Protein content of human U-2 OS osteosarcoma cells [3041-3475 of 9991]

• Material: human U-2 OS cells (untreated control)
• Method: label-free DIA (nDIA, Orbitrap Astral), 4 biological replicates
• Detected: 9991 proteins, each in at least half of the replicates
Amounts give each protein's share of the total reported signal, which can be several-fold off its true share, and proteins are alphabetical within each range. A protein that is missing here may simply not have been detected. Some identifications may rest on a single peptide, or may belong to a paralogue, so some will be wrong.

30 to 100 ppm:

| gene name | protein id | name |
| --- | --- | --- |
| ABRAXAS2 | Q15018 | BRISC complex subunit Abraxas 2 |
| ACADS | P16219 | Short-chain specific acyl-CoA dehydrogenase, mitochondrial |
| ACADSB | P45954 | Short/branched chain specific acyl-CoA dehydrogenase, mitochondrial |
| ACP2 | P11117 | Lysosomal acid phosphatase |
| ACSL5 | Q9ULC5 | Long-chain-fatty-acid--CoA ligase 5 |
| ADA | P00813 | Adenosine deaminase |
| ADNP | Q9H2P0 | Activity-dependent neuroprotector homeobox protein |
| AFF3 | P51826 | AF4/FMR2 family member 3 |
| AGO1 | Q9UL18 | Protein argonaute-1 |
| AGO2 | Q9UKV8 | Protein argonaute-2 |
| AGRN | O00468 | Agrin |
| AKAP8 | O43823 | A-kinase anchor protein 8 |
| AKR1C1 | Q04828 | Aldo-keto reductase family 1 member C1 |
| AKT1S1 | Q96B36 | Proline-rich AKT1 substrate 1 |
| ALDH16A1 | Q8IZ83 | Aldehyde dehydrogenase family 16 member A1 |
| ANK1 | P16157 | Ankyrin-1 |
| ANKFY1 | Q9P2R3 | Rabankyrin-5 |
| ANKHD1 | Q8IWZ3 | Ankyrin repeat and KH domain-containing protein 1 |
| AP3S1 | Q92572 | AP-3 complex subunit sigma-1 |
| APOOL | Q6UXV4 | MICOS complex subunit MIC27 |
| APPL1 | Q9UKG1 | DCC-interacting protein 13-alpha |
| ARAP1 | Q96P48 | Arf-GAP with Rho-GAP domain, ANK repeat and PH domain-containing protein 1 |
| ARFGEF1 | Q9Y6D6 | Brefeldin A-inhibited guanine nucleotide-exchange protein 1 |
| ARID2 | Q68CP9 | AT-rich interactive domain-containing protein 2 |
| ARIH2 | O95376 | E3 ubiquitin-protein ligase ARIH2 |
| ARL2BP | Q9Y2Y0 | ADP-ribosylation factor-like protein 2-binding protein |
| ARL6IP1 | Q15041 | ADP-ribosylation factor-like protein 6-interacting protein 1 |
| ARMC1 | Q9NVT9 | Armadillo repeat-containing protein 1 |
| ARMC8 | Q8IUR7 | Armadillo repeat-containing protein 8 |
| ARPIN | Q7Z6K5 | Arpin |
| ASAP1 | Q9ULH1 | Arf-GAP with SH3 domain, ANK repeat and PH domain-containing protein 1 |
| ASH2L | Q9UBL3 | Set1/Ash2 histone methyltransferase complex subunit ASH2 |
| ATG16L1 | Q676U5 | Autophagy-related protein 16-1 |
| ATP2B3 | Q16720 | Plasma membrane calcium-transporting ATPase 3 |
| ATP5MJ | P56378 | ATP synthase F(0) complex subunit j, mitochondrial |
| AVL9 | Q8NBF6 | Late secretory pathway protein AVL9 homolog |
| BABAM2 | Q9NXR7 | BRISC and BRCA1-A complex member 2 |
| BCAT2 | O15382 | Branched-chain-amino-acid aminotransferase, mitochondrial |
| BDH2 | Q9BUT1 | Dehydrogenase/reductase SDR family member 6 |
| BICD2 | Q8TD16 | Protein bicaudal D homolog 2 |
| BIN1 | O00499 | Myc box-dependent-interacting protein 1 |
| BRAT1 | Q6PJG6 | Integrator complex assembly factor BRAT1 |
| BRD4 | O60885 | Bromodomain-containing protein 4 |
| C11orf54 | Q9H0W9 | Ester hydrolase C11orf54 |
| C2CD5 | Q86YS7 | C2 domain-containing protein 5 |
| CASP1 | P29466 | Caspase-1 |
| CBFB | Q13951 | Core-binding factor subunit beta |
| CCDC22 | O60826 | Coiled-coil domain-containing protein 22 |
| CCDC43 | Q96MW1 | Coiled-coil domain-containing protein 43 |
| CD276 | Q5ZPR3 | CD276 antigen |
| CD47 | Q08722 | Leukocyte surface antigen CD47 |
| CDC123 | O75794 | Translation initiation factor eIF2 assembly protein |
| CDC23 | Q9UJX2 | Cell division cycle protein 23 homolog |
| CDC34 | P49427 | Ubiquitin-conjugating enzyme E2 R1 |
| CDH2 | P19022 | Cadherin-2 |
| CDK12 | Q9NYV4 | Cyclin-dependent kinase 12 |
| CDK5RAP3 | Q96JB5 | CDK5 regulatory subunit-associated protein 3 |
| CDK7 | P50613 | Cyclin-dependent kinase 7 |
| CETN1 | Q12798 | Centrin-1 |
| CGN | Q9P2M7 | Cingulin |
| CHCHD1 | Q96BP2 | Small ribosomal subunit protein mS37 |
| CHD1L | Q86WJ1 | Chromodomain-helicase-DNA-binding protein 1-like |
| CHMP5 | Q9NZZ3 | Charged multivesicular body protein 5 |
| CHUK | O15111 | Inhibitor of nuclear factor kappa-B kinase subunit alpha |
| CIAO2A | Q9H5X1 | Cytosolic iron-sulfur assembly component 2A |
| CIT | O14578 | Citron Rho-interacting kinase |
| CNIH4 | Q9P003 | Protein cornichon homolog 4 |
| COL6A2 | P12110 | Collagen alpha-2(VI) chain |
| COQ5 | Q5HYK3 | 2-methoxy-6-polyprenyl-1,4-benzoquinol methylase, mitochondrial |
| COQ6 | Q9Y2Z9 | Ubiquinone biosynthesis monooxygenase COQ6, mitochondrial |
| CORO1A | P31146 | Coronin-1A |
| COX15 | Q7KZN9 | Heme A synthase COX15 |
| CPD | O75976 | Carboxypeptidase D |
| CRABP1 | P29762 | Cellular retinoic acid-binding protein 1 |
| CRYZL1 | O95825 | Quinone oxidoreductase-like protein 1 |
| CTNNA2 | P26232 | Catenin alpha-2 |
| CTR9 | Q6PD62 | RNA polymerase-associated protein CTR9 homolog |
| CTTNBP2NL | Q9P2B4 | CTTNBP2 N-terminal-like protein |
| CUL1 | Q13616 | Cullin-1 |
| CUL5 | Q93034 | Cullin-5 |
| CWC15 | Q9P013 | Spliceosome-associated protein CWC15 homolog |
| CWC27 | Q6UX04 | Spliceosome-associated protein CWC27 homolog |
| CYTH2 | Q99418 | Cytohesin-2 |
| DBR1 | Q9UK59 | Lariat debranching enzyme |
| DCAKD | Q8WVC6 | Dephospho-CoA kinase domain-containing protein |
| DCTN6 | O00399 | Dynactin subunit 6 |
| DCUN1D1 | Q96GG9 | DCN1-like protein 1 |
| DDI2 | Q5TDH0 | Protein DDI1 homolog 2 |
| DDX51 | Q8N8A6 | ATP-dependent RNA helicase DDX51 |
| DHRS11 | Q6UWP2 | Dehydrogenase/reductase SDR family member 11 |
| DHX16 | O60231 | Pre-mRNA-splicing factor ATP-dependent RNA helicase DHX16 |
| DIDO1 | Q9BTC0 | Death-inducer obliterator 1 |
| DIP2B | Q9P265 | Disco-interacting protein 2 homolog B |
| DNAJB2 | P25686 | DnaJ homolog subfamily B member 2 |
| DNAJC13 | O75165 | DnaJ homolog subfamily C member 13 |
| DNAJC21 | Q5F1R6 | DnaJ homolog subfamily C member 21 |
| DPYSL4 | O14531 | Dihydropyrimidinase-related protein 4 |
| DYNLT1 | P63172 | Dynein light chain Tctex-type 1 |
| DYSF | O75923 | Dysferlin |
| EARS2 | Q5JPH6 | Nondiscriminating glutamyl-tRNA synthetase EARS2, mitochondrial |
| ECE1 | P42892 | Endothelin-converting enzyme 1 |
| EFL1 | Q7Z2Z2 | Elongation factor-like GTPase 1 |
| EHBP1L1 | Q8N3D4 | EH domain-binding protein 1-like protein 1 |
| EHD2 | Q9NZN4 | EH domain-containing protein 2 |
| ELMO2 | Q96JJ3 | Engulfment and cell motility protein 2 |
| ELP2 | Q6IA86 | Elongator complex protein 2 |
| ENDOD1 | O94919 | Endonuclease domain-containing 1 protein |
| EPN2 | O95208 | Epsin-2 |
| ERAP1 | Q9NZ08 | Endoplasmic reticulum aminopeptidase 1 |
| ERGIC2 | Q96RQ1 | Endoplasmic reticulum-Golgi intermediate compartment protein 2 |
| ESF1 | Q9H501 | ESF1 homolog |
| EXOC1 | Q9NV70 | Exocyst complex component 1 |
| EXOC5 | O00471 | Exocyst complex component 5 |
| EXOSC1 | Q9Y3B2 | Exosome complex component CSL4 |
| FAM114A2 | Q9NRY5 | Protein FAM114A2 |
| FAM20B | O75063 | Glycosaminoglycan xylosylkinase |
| FAM210A | Q96ND0 | Protein FAM210A |
| FASTKD2 | Q9NYY8 | FAST kinase domain-containing protein 2, mitochondrial |
| FASTKD5 | Q7L8L6 | FAST kinase domain-containing protein 5, mitochondrial |
| FDFT1 | P37268 | Squalene synthase |
| FIS1 | Q9Y3D6 | Mitochondrial fission 1 protein |
| FKBP15 | Q5T1M5 | FK506-binding protein 15 |
| FKBP5 | Q13451 | Peptidyl-prolyl cis-trans isomerase FKBP5 |
| FOXRED1 | Q96CU9 | FAD-dependent oxidoreductase domain-containing protein 1 |
| FRG1 | Q14331 | Protein FRG1 |
| FRYL | O94915 | Protein furry homolog-like |
| FSTL1 | Q12841 | Follistatin-related protein 1 |
| FTL | P02792 | Ferritin light chain |
| FTO | Q9C0B1 | Alpha-ketoglutarate-dependent dioxygenase FTO |
| FTSJ1 | Q9UET6 | tRNA (cytidine(32)/guanosine(34)-2'-O)-methyltransferase |
| FXN | Q16595 | Frataxin, mitochondrial |
| GABARAPL2 | P60520 | Gamma-aminobutyric acid receptor-associated protein-like 2 |
| GATAD2A | Q86YP4 | Transcriptional repressor p66-alpha |
| GCC1 | Q96CN9 | GRIP and coiled-coil domain-containing protein 1 |
| GCLM | P48507 | Glutamate--cysteine ligase regulatory subunit |
| GGA1 | Q9UJY5 | ADP-ribosylation factor-binding protein GGA1 |
| GIT1 | Q9Y2X7 | ARF GTPase-activating protein GIT1 |
| GLIPR2 | Q9H4G4 | Golgi-associated plant pathogenesis-related protein 1 |
| GLMN | Q92990 | Glomulin |
| GNE | Q9Y223 | Bifunctional UDP-N-acetylglucosamine 2-epimerase/N-acetylmannosamine kinase |
| GNL2 | Q13823 | Nucleolar GTP-binding protein 2 |
| GPR107 | Q5VW38 | Protein GPR107 |
| GTF2F1 | P35269 | General transcription factor IIF subunit 1 |
| GTF2IRD2B | Q6EKJ0 | General transcription factor II-I repeat domain-containing protein 2B |
| GTF3C1 | Q12789 | General transcription factor 3C polypeptide 1 |
| GTF3C3 | Q9Y5Q9 | General transcription factor 3C polypeptide 3 |
| GTF3C5 | Q9Y5Q8 | General transcription factor 3C polypeptide 5 |
| GUK1 | Q16774 | Guanylate kinase |
| HACD2 | Q6Y1H2 | Very-long-chain (3R)-3-hydroxyacyl-CoA dehydratase 2 |
| HAPLN1 | P10915 | Hyaluronan and proteoglycan link protein 1 |
| HCFC2 | Q9Y5Z7 | Host cell factor 2 |
| HDAC7 | Q8WUI4 | Histone deacetylase 7 |
| HDGFL3 | Q9Y3E1 | Hepatoma-derived growth factor-related protein 3 |
| HECTD4 | Q9Y4D8 | Probable E3 ubiquitin-protein ligase HECTD4 |
| HIP1R | O75146 | Huntingtin-interacting protein 1-related protein |
| HLTF | Q14527 | Helicase-like transcription factor |
| HMBS | P08397 | Porphobilinogen deaminase |
| HOOK3 | Q86VS8 | Protein Hook homolog 3 |
| HSDL1 | Q3SXM5 | Inactive hydroxysteroid dehydrogenase-like protein 1 |
| HTATSF1 | O43719 | 17S U2 SnRNP complex component HTATSF1 |
| ICAM1 | P05362 | Intercellular adhesion molecule 1 |
| IER3IP1 | Q9Y5U9 | Immediate early response 3-interacting protein 1 |
| IFT25 | Q9Y547 | Intraflagellar transport protein 25 homolog |
| IPO11 | Q9UI26 | Importin-11 |
| IPO8 | O15397 | Importin-8 |
| ITGA5 | P08648 | Integrin alpha-5 |
| ITPRID2 | P28290 | Protein ITPRID2 |
| IWS1 | Q96ST2 | Protein IWS1 homolog |
| KDELR2 | P33947 | ER lumen protein-retaining receptor 2 |
| KIF15 | Q9NS87 | Kinesin-like protein KIF15 |
| KIF22 | Q14807 | Kinesin-like protein KIF22 |
| KIF23 | Q02241 | Kinesin-like protein KIF23 |
| KIF3A | Q9Y496 | Kinesin-like protein KIF3A |
| KPNA1 | P52294 | Importin subunit alpha-5 |
| KPNA6 | O60684 | Importin subunit alpha-7 |
| KRT75 | O95678 | Keratin, type II cytoskeletal 75 |
| KRT81 | Q14533 | Keratin, type II cuticular Hb1 |
| L1CAM | P32004 | Neural cell adhesion molecule L1 |
| LACTB2 | Q53H82 | Endoribonuclease LACTB2 |
| LARP7 | Q4G0J3 | La-related protein 7 |
| LARS2 | Q15031 | Leucine--tRNA ligase, mitochondrial |
| LBH | Q53QV2 | Protein LBH |
| LMO7 | Q8WWI1 | LIM domain only protein 7 |
| LRRC57 | Q8N9N7 | Leucine-rich repeat-containing protein 57 |
| LSM14A | Q8ND56 | Protein LSM14 homolog A |
| LTN1 | O94822 | E3 ubiquitin-protein ligase listerin |
| LTV1 | Q96GA3 | Protein LTV1 homolog |
| LYAR | Q9NX58 | Cell growth-regulating nucleolar protein |
| LZTFL1 | Q9NQ48 | Leucine zipper transcription factor-like protein 1 |
| MAD1L1 | Q9Y6D9 | Mitotic spindle assembly checkpoint protein MAD1 |
| MAGEA1 | P43355 | Melanoma-associated antigen 1 |
| MAP1S | Q66K74 | Microtubule-associated protein 1S |
| MAPKAPK2 | P49137 | MAP kinase-activated protein kinase 2 |
| MARCHF5 | Q9NX47 | E3 ubiquitin-protein ligase MARCHF5 |
| MCRIP1 | C9JLW8 | Mapk-regulated corepressor-interacting protein 1 |
| MEAF6 | Q9HAF1 | Chromatin modification-related protein MEAF6 |
| MED1 | Q15648 | Mediator of RNA polymerase II transcription subunit 1 |
| MED24 | O75448 | Mediator of RNA polymerase II transcription subunit 24 |
| METTL13 | Q8N6R0 | eEF1A lysine and N-terminal methyltransferase |
| MFN1 | Q8IWA4 | Mitofusin-1 |
| MFSD1 | Q9H3U5 | Lysosomal dipeptide transporter MFSD1 |
| MIA3 | Q5JRA6 | Transport and Golgi organization protein 1 homolog |
| MNAT1 | P51948 | CDK-activating kinase assembly factor MAT1 |
| MORC2 | Q9Y6X9 | ATPase MORC2 |
| MORF4L1 | Q9UBU8 | Mortality factor 4-like protein 1 |
| MORF4L2 | Q15014 | Mortality factor 4-like protein 2 |
| MRI1 | Q9BV20 | Methylthioribose-1-phosphate isomerase |
| MRM1 | Q6IN84 | rRNA methyltransferase 1, mitochondrial |
| MRPL13 | Q9BYD1 | Large ribosomal subunit protein uL13m |
| MRPL21 | Q7Z2W9 | Large ribosomal subunit protein bL21m |
| MRPL23 | Q16540 | Large ribosomal subunit protein uL23m |
| MRPL27 | Q9P0M9 | Large ribosomal subunit protein bL27m |
| MRPL28 | Q13084 | Large ribosomal subunit protein bL28m |
| MRPL48 | Q96GC5 | Large ribosomal subunit protein mL48 |
| MRPL53 | Q96EL3 | Large ribosomal subunit protein mL53 |
| MRPL55 | Q7Z7F7 | Large ribosomal subunit protein mL55 |
| MRPS10 | P82664 | Small ribosomal subunit protein uS10m |
| MRPS12 | O15235 | Small ribosomal subunit protein uS12m |
| MRPS14 | O60783 | Small ribosomal subunit protein uS14m |
| MRPS5 | P82675 | Small ribosomal subunit protein uS5m |
| MRPS6 | P82932 | Small ribosomal subunit protein bS6m |
| MRRF | Q96E11 | Ribosome-recycling factor, mitochondrial |
| MT-CO1 | P00395 | Cytochrome c oxidase subunit 1 |
| MTHFS | P49914 | 5-formyltetrahydrofolate cyclo-ligase |
| MTMR2 | Q13614 | Phosphatidylinositol-3,5-bisphosphate 3-phosphatase MTMR2 |
| MXRA7 | P84157 | Matrix-remodeling-associated protein 7 |
| NAGA | P17050 | Alpha-N-acetylgalactosaminidase |
| NARS2 | Q96I59 | Asparaginyl-tRNA synthetase |
| NCAM1 | P13591 | Neural cell adhesion molecule 1 |
| NCK2 | O43639 | Cytoplasmic protein NCK2 |
| NCOA5 | Q9HCD5 | Nuclear receptor coactivator 5 |
| NDC1 | Q9BTX1 | Nucleoporin NDC1 |
| NDUFA11 | Q86Y39 | NADH dehydrogenase [ubiquinone] 1 alpha subcomplex subunit 11 |
| NDUFAF4 | Q9P032 | NADH dehydrogenase [ubiquinone] 1 alpha subcomplex assembly factor 4 |
| NDUFS6 | O75380 | NADH dehydrogenase [ubiquinone] iron-sulfur protein 6, mitochondrial |
| NECAP1 | Q8NC96 | Adaptin ear-binding coat-associated protein 1 |
| NF1 | P21359 | Neurofibromin |
| NFIC | P08651 | Nuclear factor 1 C-type |
| NGDN | Q8NEJ9 | Neuroguidin |
| NLE1 | Q9NVX2 | Notchless protein homolog 1 |
| NMD3 | Q96D46 | 60S ribosomal export protein NMD3 |
| NOL6 | Q9H6R4 | Nucleolar protein 6 |
| NOP16 | Q9Y3C1 | Nucleolar protein 16 |
| NPTN | Q9Y639 | Neuroplastin |
| NRF1 | Q16656 | Nuclear respiratory factor 1 |
| NUBP1 | P53384 | Cytosolic Fe-S cluster assembly factor NUBP1 |
| NUDCD3 | Q8IVD9 | NudC domain-containing protein 3 |
| NUDT10 | Q8NFP7 | Diphosphoinositol polyphosphate phosphohydrolase 3-alpha |
| NUDT16 | Q96DE0 | U8 snoRNA-decapping enzyme |
| NUFIP2 | Q7Z417 | FMR1-interacting protein NUFIP2 |
| NUP210 | Q8TEM1 | Nuclear pore membrane glycoprotein 210 |
| NUSAP1 | Q9BXS6 | Nucleolar and spindle-associated protein 1 |
| NXN | Q6DKJ4 | Nucleoredoxin |
| OARD1 | Q9Y530 | ADP-ribose glycohydrolase OARD1 |
| OPTN | Q96CV9 | Optineurin |
| OSBPL11 | Q9BXB4 | Oxysterol-binding protein-related protein 11 |
| OTULIN | Q96BN8 | Ubiquitin thioesterase otulin |
| OTULINL | Q9NUU6 | Inactive ubiquitin thioesterase OTULINL |
| OXA1L | Q15070 | Mitochondrial inner membrane protein OXA1L |
| P3H2 | Q8IVL5 | Prolyl 3-hydroxylase 2 |
| P3H3 | Q8IVL6 | Prolyl 3-hydroxylase 3 |
| P3H4 | Q92791 | Endoplasmic reticulum protein SC65 |
| PACSIN3 | Q9UKS6 | Protein kinase C and casein kinase substrate in neurons protein 3 |
| PARN | O95453 | Poly(A)-specific ribonuclease PARN |
| PCLAF | Q15004 | PCNA-associated factor |
| PCM1 | Q15154 | Pericentriolar material 1 protein |
| PCYOX1L | Q8NBM8 | Prenylcysteine oxidase 1-like |
| PDGFRB | P09619 | Platelet-derived growth factor receptor beta |
| PDXP | Q96GD0 | Chronophin |
| PELO | Q9BRX2 | Protein pelota homolog |
| PFKFB2 | O60825 | 6-phosphofructo-2-kinase/fructose-2,6-bisphosphatase 2 |
| PGM2L1 | Q6PCE3 | Glucose 1,6-bisphosphate synthase |
| PHLDB1 | Q86UU1 | Pleckstrin homology-like domain family B member 1 |
| PI4K2A | Q9BTU6 | Phosphatidylinositol 4-kinase type 2-alpha |
| PIGK | Q92643 | GPI-anchor transamidase |
| PIGS | Q96S52 | GPI-anchor transamidase component PIGS |
| PIK3C3 | Q8NEB9 | Phosphatidylinositol 3-kinase catalytic subunit type 3 |
| PIK3IP1 | Q96FE7 | Phosphoinositide-3-kinase-interacting protein 1 |
| PIP4K2C | Q8TBX8 | Phosphatidylinositol 5-phosphate 4-kinase type-2 gamma |
| PLBD2 | Q8NHP8 | Putative phospholipase B-like 2 |
| PLGRKT | Q9HBL7 | Plasminogen receptor (KT) |
| PLK1 | P53350 | Serine/threonine-protein kinase PLK1 |
| PLXNA1 | Q9UIW2 | Plexin-A1 |
| PNPLA6 | Q8IY17 | Patatin-like phospholipase domain-containing protein 6 |
| POFUT2 | Q9Y2G5 | GDP-fucose protein O-fucosyltransferase 2 |
| POGZ | Q7Z3K3 | Pogo transposable element with ZNF domain |
| POLR1A | O95602 | DNA-directed RNA polymerase I subunit RPA1 |
| POLR2K | P53803 | DNA-directed RNA polymerases I, II, and III subunit RPABC4 |
| POU2F1 | P14859 | POU domain, class 2, transcription factor 1 |
| PPFIBP2 | Q8ND30 | Liprin-beta-2 |
| PPIC | P45877 | Peptidyl-prolyl cis-trans isomerase C |
| PPP1R2B | Q6NXS1 | Protein phosphatase inhibitor 2 family member B |
| PPWD1 | Q96BP3 | Peptidylprolyl isomerase domain and WD repeat-containing protein 1 |
| PRNP | P04156 | Major prion protein |
| PRP4K | Q13523 | Serine/threonine-protein kinase PRP4 homolog |
| PRPF38A | Q8NAV1 | Pre-mRNA-splicing factor 38A |
| PSMB9 | P28065 | Proteasome subunit beta type-9 |
| PTBP3 | O95758 | Polypyrimidine tract-binding protein 3 |
| PTGR1 | Q14914 | Prostaglandin reductase 1 |
| PUM1 | Q14671 | Pumilio homolog 1 |
| PXN | P49023 | Paxillin |
| PYGO2 | Q9BRQ0 | Pygopus homolog 2 |
| QRICH1 | Q2TAL8 | Transcriptional regulator QRICH1 |
| RABAC1 | Q9UI14 | Prenylated Rab acceptor protein 1 |
| RABEP2 | Q9H5N1 | Rab GTPase-binding effector protein 2 |
| RACGAP1 | Q9H0H5 | Rac GTPase-activating protein 1 |
| RANBP6 | O60518 | Ran-binding protein 6 |
| RB1 | P06400 | Retinoblastoma-associated protein |
| RBM5 | P52756 | RNA-binding protein 5 |
| RBMXL1 | Q96E39 | RNA binding motif protein, X-linked-like-1 |
| RETSAT | Q6NUM9 | All-trans-retinol 13,14-reductase |
| RFX1 | P22670 | MHC class II regulatory factor RFX1 |
| RIOX1 | Q9H6W3 | Ribosomal oxygenase 1 |
| RIOX2 | Q8IUF8 | Ribosomal oxygenase 2 |
| RIPK1 | Q13546 | Receptor-interacting serine/threonine-protein kinase 1 |
| RPF1 | Q9H9Y2 | Ribosome production factor 1 |
| RPL22L1 | Q6P5R6 | Ribosomal protein eL22-like |
| RPL39/RPL39P5 | P62891 | Large ribosomal subunit protein eL39 |
| RPTOR | Q8N122 | Regulatory-associated protein of mTOR |
| RSF1 | Q96T23 | Remodeling and spacing factor 1 |
| RTF2 | Q9BY42 | Replication termination factor 2 |
| RUFY1 | Q96T51 | RUN and FYVE domain-containing protein 1 |
| RWDD1 | Q9H446 | RWD domain-containing protein 1 |
| SBNO1 | A3KN83 | Protein strawberry notch homolog 1 |
| SBNO2 | Q9Y2G9 | Protein strawberry notch homolog 2 |
| SCAF1 | Q9H7N4 | Splicing factor, arginine/serine-rich 19 |
| SCAF4 | O95104 | SR-related and CTD-associated factor 4 |
| SCARB1 | Q8WTV0 | Scavenger receptor class B member 1 |
| SCOC | Q9UIL1 | Short coiled-coil protein |
| SDC4 | P31431 | Syndecan-4 |
| SERPINB5 | P36952 | Serpin B5 |
| SFT2D3 | Q587I9 | Vesicle transport protein SFT2C |
| SHPK | Q9UHJ6 | Sedoheptulokinase |
| SHTN1 | A0MZ66 | Shootin-1 |
| SKIC3 | Q6PGP7 | Superkiller complex protein 3 |
| SLC12A4 | Q9UP95 | Solute carrier family 12 member 4 |
| SLC30A1 | Q9Y6M5 | Proton-coupled zinc antiporter SLC30A1 |
| SLC52A2 | Q9HAB3 | Solute carrier family 52, riboflavin transporter, member 2 |
| SLC7A1 | P30825 | High affinity cationic amino acid transporter 1 |
| SMARCD2 | Q92925 | SWI/SNF-related matrix-associated actin-dependent regulator of chromatin subfamily D member 2 |
| SMPD4 | Q9NXE4 | Sphingomyelin phosphodiesterase 4 |
| SNRNP27 | Q8WVK2 | U4/U6.U5 small nuclear ribonucleoprotein 27 kDa protein |
| SNX17 | Q15036 | Sorting nexin-17 |
| SNX32 | Q86XE0 | Sorting nexin-32 |
| SNX4 | O95219 | Sorting nexin-4 |
| SP100 | P23497 | Nuclear autoantigen Sp-100 |
| SPAG5 | Q96R06 | Sperm-associated antigen 5 |
| SPAG7 | O75391 | Sperm-associated antigen 7 |
| SPOUT1 | Q5T280 | 28S rRNA (uridine-N(3))-methyltransferase |
| SPTLC2 | O15270 | Serine palmitoyltransferase 2 |
| SRGAP2 | O75044 | SLIT-ROBO Rho GTPase-activating protein 2 |
| SRP19 | P09132 | Signal recognition particle 19 kDa protein |
| SRPK2 | P78362 | SRSF protein kinase 2 |
| STAG1 | Q8WVM7 | Cohesin subunit SA-1 |
| STAM2 | O75886 | Signal transducing adapter molecule 2 |
| STK38 | Q15208 | Serine/threonine-protein kinase 38 |
| STX5 | Q13190 | Syntaxin-5 |
| STXBP1 | P61764 | Syntaxin-binding protein 1 |
| SUPV3L1 | Q8IYB8 | ATP-dependent RNA helicase SUPV3L1, mitochondrial |
| SURF1 | Q15526 | Surfeit locus protein 1 |
| SYNGR1 | O43759 | Synaptogyrin-1 |
| SZRD1 | Q7Z422 | SUZ RNA-binding domain-containing |
| TAB1 | Q15750 | TGF-beta-activated kinase 1 and MAP3K7-binding protein 1 |
| TAF9 | Q16594 | Transcription initiation factor TFIID subunit 9 |
| TAOK1 | Q7L7X3 | Serine/threonine-protein kinase TAO1 |
| TBK1 | Q9UHD2 | Serine/threonine-protein kinase TBK1 |
| TFB1M | Q8WVM0 | Dimethyladenosine transferase 1, mitochondrial |
| TFB2M | Q9H5Q4 | Dimethyladenosine transferase 2, mitochondrial |
| TGIF2LX | Q8IUE1 | Homeobox protein TGIF2LX |
| THADA | Q6YHU6 | tRNA (32-2'-O)-methyltransferase regulator THADA |
| THG1L | Q9NWX6 | Probable tRNA(His) guanylyltransferase |
| THOC1 | Q96FV9 | THO complex subunit 1 |
| TIMM21 | Q9BVV7 | Mitochondrial import inner membrane translocase subunit Tim21 |
| TMBIM6 | P55061 | Bax inhibitor 1 |
| TMEM11 | P17152 | Transmembrane protein 11, mitochondrial |
| TMEM126A | Q9H061 | Transmembrane protein 126A |
| TMEM201 | Q5SNT2 | Transmembrane protein 201 |
| TMEM256 | Q8N2U0 | Transmembrane protein 256 |
| TMEM263 | Q8WUH6 | Transmembrane protein 263 |
| TMEM70 | Q9BUB7 | Transmembrane protein 70, mitochondrial |
| TMEM87A | Q8NBN3 | Transmembrane protein 87A |
| TOGARAM2 | Q6ZUX3 | TOG array regulator of axonemal microtubules protein 2 |
| TOLLIP | Q9H0E2 | Toll-interacting protein |
| TOM1 | O60784 | Target of Myb1 membrane trafficking protein |
| TOMM6 | Q96B49 | Mitochondrial import receptor subunit TOM6 homolog |
| TP53BP2 | Q13625 | Apoptosis-stimulating of p53 protein 2 |
| TPRKB | Q9Y3C4 | EKC/KEOPS complex subunit TPRKB |
| TRADD | Q15628 | Tumor necrosis factor receptor type 1-associated DEATH domain protein |
| TRIM21 | P19474 | E3 ubiquitin-protein ligase TRIM21 |
| TRIM33 | Q9UPN9 | E3 ubiquitin-protein ligase TRIM33 |
| TRIO | O75962 | Triple functional domain protein |
| TRMT2A | Q8IZ69 | tRNA (uracil-5-)-methyltransferase homolog A |
| TRMT6 | Q9UJA5 | tRNA (adenine(58)-N(1))-methyltransferase non-catalytic subunit TRM6 |
| TRRAP | Q9Y4A5 | Transformation/transcription domain-associated protein |
| TSEN34 | Q9BSV6 | tRNA-splicing endonuclease subunit Sen34 |
| TUBAL3 | A6NHL2 | Tubulin alpha chain-like 3 |
| TWSG1 | Q9GZX9 | Twisted gastrulation protein homolog 1 |
| TXLNG | Q9NUQ3 | Gamma-taxilin |
| UBAP2 | Q5T6F2 | Ubiquitin-associated protein 2 |
| UBE2G2 | P60604 | Ubiquitin-conjugating enzyme E2 G2 |
| UBE4A | Q14139 | Ubiquitin conjugation factor E4 A |
| UBFD1 | O14562 | Ubiquitin domain-containing protein UBFD1 |
| UBR5 | O95071 | E3 ubiquitin-protein ligase UBR5 |
| UBXN7 | O94888 | UBX domain-containing protein 7 |
| UCHL5 | Q9Y5K5 | Ubiquitin carboxyl-terminal hydrolase isozyme L5 |
| UNG | P13051 | Uracil-DNA glycosylase |
| URI1 | O94763 | Unconventional prefoldin RPB5 interactor 1 |
| USP19 | O94966 | Ubiquitin carboxyl-terminal hydrolase 19 |
| USP47 | Q96K76 | Ubiquitin carboxyl-terminal hydrolase 47 |
| VAMP7 | P51809 | Vesicle-associated membrane protein 7 |
| VAV2 | P52735 | Guanine nucleotide exchange factor VAV2 |
| VCPIP1 | Q96JH7 | Deubiquitinating protein VCPIP1 |
| VEZF1 | Q14119 | Vascular endothelial zinc finger 1 |
| VIPAS39 | Q9H9C1 | Spermatogenesis-defective protein 39 homolog |
| VMA21 | Q3ZAQ7 | Vacuolar ATPase assembly integral membrane protein VMA21 |
| VPS18 | Q9P253 | Vacuolar protein sorting-associated protein 18 homolog |
| VRK2 | Q86Y07 | Serine/threonine-protein kinase VRK2 |
| WAC | Q9BTA9 | WW domain-containing adapter protein with coiled-coil |
| WASHC3 | Q9Y3C0 | WASH complex subunit 3 |
| WASL | O00401 | Actin nucleation-promoting factor WASL |
| WDR46 | O15213 | WD repeat-containing protein 46 |
| WDR55 | Q9H6Y2 | WD repeat-containing protein 55 |
| WDR74 | Q6RFH5 | WD repeat-containing protein 74 |
| WFS1 | O76024 | Wolframin |
| WIPF2 | Q8TF74 | WAS/WASL-interacting protein family member 2 |
| WNT9A | O14904 | Protein Wnt-9a |
| YIF1B | Q5BJH7 | Protein YIF1B |
| YTHDC1 | Q96MU7 | YTH domain-containing protein 1 |
| ZC3H7B | Q9UGR2 | Zinc finger CCCH domain-containing protein 7B |
| ZC3HAV1L | Q96H79 | Zinc finger CCCH-type antiviral protein 1-like |
| ZCCHC3 | Q9NUD5 | Zinc finger CCHC domain-containing protein 3 |
| ZFP91 | Q96JP5 | E3 ubiquitin-protein ligase ZFP91 |
| ZMYND8 | Q9ULU4 | MYND-type zinc finger-containing chromatin reader ZMYND8 |
| ZNF512 | Q96ME7 | Zinc finger protein 512 |
| ZRANB2 | O95218 | Zinc finger Ran-binding domain-containing protein 2 |